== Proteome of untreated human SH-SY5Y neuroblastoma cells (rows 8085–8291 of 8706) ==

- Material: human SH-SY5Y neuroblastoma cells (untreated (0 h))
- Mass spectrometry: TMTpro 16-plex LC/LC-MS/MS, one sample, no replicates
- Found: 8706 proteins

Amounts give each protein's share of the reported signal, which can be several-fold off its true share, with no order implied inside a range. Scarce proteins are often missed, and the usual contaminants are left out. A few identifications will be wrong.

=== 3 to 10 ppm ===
Kynurenine/alpha-aminoadipate aminotransferase, mitochondrial (AADAT); A-kinase anchor protein 10, mitochondrial (AKAP10); Ankyrin repeat domain-containing protein 34A (ANKRD34A); Amyloid beta precursor like protein 1 (APLP1); Rho GTPase-activating protein 19 (ARHGAP19); G protein-coupled receptor kinase (B4DPB3); cDNA FLJ53209, weakly similar to Mus musculus centromere protein T (Cenpt), mRNA (B4DV17); Coiled-coil domain-containing protein 106 (CCDC106); G1/S-specific cyclin-D3 (CCND3); OX-2 membrane glycoprotein (CD200); DNA replication factor Cdt1 (CDT1); Centromere protein K (CENPK); Choline/ethanolaminephosphotransferase 1 (CEPT1); Carbohydrate sulfotransferase 3 (CHST3); Cytoplasmic polyadenylation element-binding protein 3 (CPEB3); DDB1- and CUL4-associated factor 11 (DCAF11); Eukaryotic translation initiation factor 2-alpha kinase 1 (EIF2AK1); ER membrane protein complex subunit 6 (EMC6); F-box/WD repeat-containing protein 5 (FBXW5); FERM and PDZ domain-containing protein 1 (FRMPD1); Golgi to ER traffic protein 4 homolog (GET4); Guanine nucleotide-binding protein subunit beta-5 (GNB5); Phosphatidylinositol 4,5-bisphosphate 5-phosphatase A (INPP5J); IQ motif and SEC7 domain-containing protein 2 (IQSEC2); Kazrin (KAZN); Kelch repeat and BTB domain-containing protein 6 (KBTBD6); Uncharacterized protein KIAA2012 (KIAA2012).
Kelch-like protein 26 (KLHL26); Serine/threonine-protein kinase LATS1 (LATS1); Alpha-mannosidase 2 (MAN2A1); Bifunctional heparan sulfate N-deacetylase/N-sulfotransferase 1 (NDST1); Protocadherin alpha-1 (PCDHA1); Paternally-expressed gene 3 protein (PEG3); Sesquipedalian-1 (PHETA1); E3 SUMO-protein ligase PIAS1 (PIAS1); Phosphatidylinositol 3-kinase regulatory subunit gamma (PIK3R3); Protein phosphatase 1 regulatory subunit 37 (PPP1R37); Sodium channel protein type 9 subunit alpha (SCN9A); Sideroflexin-4 (SFXN4); SH3 and multiple ankyrin repeat domains protein 1 (SHANK1); Probable proton-coupled zinc antiporter SLC30A3 (SLC30A3); Proton-coupled zinc antiporter SLC30A5 (SLC30A5); Acetyl-coenzyme A transporter 1 (SLC33A1); E3 ubiquitin-protein ligase SMURF1 (SMURF1); Serine/threonine-protein kinase STK11 (STK11); TGF-beta-activated kinase 1 and MAP3K7-binding protein 3 (TAB3); TBC1 domain family member 19 (TBC1D19); TBC1 domain family member 30 (TBC1D30); E3 ubiquitin-protein ligase TRIM65 (TRIM65); tRNA dimethylallyltransferase (TRIT1); Vacuolar ATPase assembly protein VMA12 (VMA12); Xin actin-binding repeat-containing protein 2 (XIRP2); rRNA N(6)-adenosine-methyltransferase ZCCHC4 (ZCCHC4); Zinc finger protein OZF (ZNF146).

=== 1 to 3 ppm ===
ATP-binding cassette sub-family C member 5 (ABCC5); Ankyrin repeat and BTB/POZ domain-containing protein 2 (ABTB2); Adenylate cyclase type 6 (ADCY6); ADP-ribosylhydrolase ARH1 (ADPRH); AF4/FMR2 family member 1 (AFF1); Alpha-1,3/1,6-mannosyltransferase ALG2 (ALG2); AMMECR1-like protein (AMMECR1L); Mineralization regulator ANKH (ANKH); AP-4 complex subunit beta-1 (AP4B1); ADP-ribosylation factor-like protein 2-binding protein (ARL2BP); Asparagine synthetase domain-containing protein 1 (ASNSD1); Queuosine-tRNA galactosyltransferase (B3GNTL1); cDNA FLJ53090, moderately similar to RNA-binding motif, single-stranded-interacting protein 2 (B7Z5Y7); Flavin reductase (NADPH) (BLVRB); Golgin-45 (BLZF1).
bMERB domain-containing protein 1 (BMERB1); Coiled-coil domain-containing protein 69 (CCDC69); Cerebellar degeneration-related protein 2-like (CDR2L); Centromere protein X (CENPX); Centrosomal protein of 72 kDa (CEP72); Cilia- and flagella-associated protein 97 (CFAP97); Choline kinase alpha (CHKA); Calponin-2 (CNN2); Collagen alpha-2(VI) chain (COL6A2); COMM domain-containing protein 1 (COMMD1); Ciliogenesis and planar polarity effector 1 (CPLANE1); Ceramide-1-phosphate transfer protein (CPTP); cTAGE family member 2 (CTAGE1); Cysteine and histidine-rich protein 1 (CYHR1); Cytochrome P450 7B1 (CYP7B1).
DCN1-like protein 4 (DCUN1D4); 2-phosphoxylose phosphatase 1 (DKFZp434B2119); Fanconi anemia group F protein (DKFZp686L16252); Uncharacterized protein DKFZp761O1618 (DKFZp761O1618); DnaJ homolog subfamily A member 4 (DNAJA4); EH domain-containing protein 2 (EHD2); Ectopic P granules protein 5 homolog (EPG5); Serine/threonine-protein kinase/endoribonuclease IRE1 (ERN1); Protein FAM234B (FAM234B); Fanconi anemia group G protein (FANCG); F-box/LRR-repeat protein 4 (FBXL4); FLJ00110 protein (FLJ00110); Formin-like protein 1 (FMNL1); GDP-fucose protein O-fucosyltransferase 4 (FUT11); Fizzy-related protein homolog (FZR1).
Galactose-1-phosphate uridylyltransferase (GALT); Granule associated Rac and RHOG effector protein 1 (GARRE1); Gametogenetin-binding protein 2 (GGNBP2); Zinc finger protein GLI4 (GLI4); Glycerate kinase (GLYCTK); G protein pathway suppressor 2 (GPS2); Guanosine-3',5'-bis(diphosphate) 3'-pyrophosphohydrolase MESH1 (HDDC3); Protein HEG homolog 1 (HEG1); Homeobox protein Hox-D4 (HOXD4); HSPB1-associated protein 1 (HSPBAP1); Iroquois-class homeodomain protein IRX-2 (IRX2); 2-oxoglutarate and iron-dependent oxygenase JMJD4 (JMJD4); Galectin-3 (LGALS3); Protein lin-52 homolog (LIN52); Protein lin-7 homolog B (LIN7B).
Hormone-sensitive lipase (LIPE); LIX1-like protein (LIX1L); Lipoprotein lipase (LPL); Leucine-rich repeat transmembrane neuronal protein 1 (LRRTM1); C-Jun-amino-terminal kinase-interacting protein 2 (MAPK8IP2); rRNA N(6)-adenosine-methyltransferase METTL5 (METTL5); [F-actin]-monooxygenase MICAL2 (MICAL2); Methylcytosine dioxygenase TET (MLL-TET1); Bifunctional methylenetetrahydrofolate dehydrogenase/cyclohydrolase 2, mitochondrial (MTHFD2L); Protein MTSS 1 (MTSS1); Myelin transcription factor 1-like protein (MYT1L); Nucleosome assembly protein 1-like 3 (NAP1L3); Serine/threonine-protein kinase Nek6 (NEK6); NLR family member X1 (NLRX1); Glycylpeptide N-tetradecanoyltransferase 2 (NMT2).
Nephrocystin-4 (NPHP4); Pannexin-1 (PANX1); Protocadherin alpha-C2 (PCDHAC2); Protocadherin gamma-A3 (PCDHGA3); Protocadherin gamma-B7 (PCDHGB7); PDZ domain-containing protein 11 (PDZD11); Peroxisome assembly protein 12 (PEX12); Phosphatase and actin regulator 2 (PHACTR2); Inactive phospholipase D5 (PLD5); Pleckstrin homology domain-containing family A member 2 (PLEKHA2); DNA polymerase kappa (POLK); DNA-directed RNA polymerase III subunit RPC10 (POLR3K); Protein phosphatase 1 regulatory subunit 3E (PPP1R3E); Protein kinase C beta type (PRKCB); Protein arginine N-methyltransferase 7 (PRMT7).
PH and SEC7 domain-containing protein 1 (PSD); 2-phosphoxylose phosphatase 1 (PXYLP1); cDNA FLJ90097 fis, clone HEMBA1005929, weakly similar to H.sapiens serine/threonine protein kinase EMK (Q8N2N5); Ras-related protein Rab-7L1 (RAB29); RNA-binding motif, single-stranded-interacting protein 2 (RBMS2); Reversion-inducing cysteine-rich protein with Kazal motifs (RECK); Refilin-B (RFLNB); Rhomboid domain-containing protein 3 (RHBDD3); E3 ubiquitin-protein ligase RNF146 (RNF146); Nuclear receptor ROR-beta (RORB); Ras-related protein R-Ras (RRAS); Protein CBFA2T1 (RUNX1T1); Protein Smaug homolog 1 (SAMD4A); SAM domain-containing protein SAMSN-1 (SAMSN1); Stearoyl-CoA desaturase 5 (SCD5).
Protein-associating with the carboxyl-terminal domain of ezrin (SCYL3); Thioredoxin reductase-like selenoprotein T (SELENOT); Sestrin-1 (SESN1); Metal cation symporter ZIP14 (SLC39A14); Solute carrier family 41 member 3 (SLC41A3); Sphingomyelin phosphodiesterase 2 (SMPD2); Striated muscle preferentially expressed protein kinase (SPEG); Protein sprouty homolog 1 (SPRY1); SQRDL_45879631_132aa; Sterol regulatory element-binding protein 1 (SREBF1); Serine/arginine repetitive matrix protein 4 (SRRM4); Protein phosphatase Slingshot homolog 1 (SSH1); Metalloreductase STEAP3 (STEAP3); Storkhead-box protein 2 (STOX2); TATA box-binding protein-associated factor RNA polymerase I subunit A (TAF1A).
Tax1-binding protein 3 (TAX1BP3); Transcription elongation factor A protein-like 2 (TCEAL2); Transcription elongation factor A protein-like 7 (TCEAL7); Tubulin epsilon and delta complex protein 1 (TEDC1); AP-4 complex accessory subunit Tepsin (TEPSIN); Tigger transposable element-derived protein 2 (TIGD2); Transmembrane channel-like protein 1 (TMC1); Transmembrane emp24 domain-containing protein 1 (TMED1); Transmembrane protein 115 (TMEM115); Thiol S-methyltransferase TMT1A (TMT1A); Tribbles homolog 2 (TRIB2); Thioredoxin domain-containing protein 15 (TXNDC15); Ubiquitin carboxyl-terminal hydrolase 35 (USP35); Protein N-lysine methyltransferase METTL21D (VCPKMT); Vacuolar protein sorting-associated protein 26C (VPS26C).
WD repeat-containing protein 20 (WDR20); Wee1-like protein kinase (WEE1); XK-related protein 7 (XKR7); Ubiquitin thioesterase OTU1 (YOD1); Zinc finger and BTB domain-containing protein 3 (ZBTB3); Zinc finger protein 142 (ZNF142); Zinc finger protein 17 (ZNF17); Zinc finger protein 239 (ZNF239); Zinc finger protein 26 (ZNF26); Zinc finger protein 263 (ZNF263); Zinc finger protein 282 (ZNF282); Zinc finger protein 430 (ZNF430); Zinc finger protein 445 (ZNF445); Zinc finger protein 550 (ZNF550); Zinc finger protein 597 (ZNF597).
Zinc finger protein 654 (ZNF654); Zinc finger protein 670 (ZNF670); Zinc finger and SCAN domain-containing protein 2 (ZSCAN2).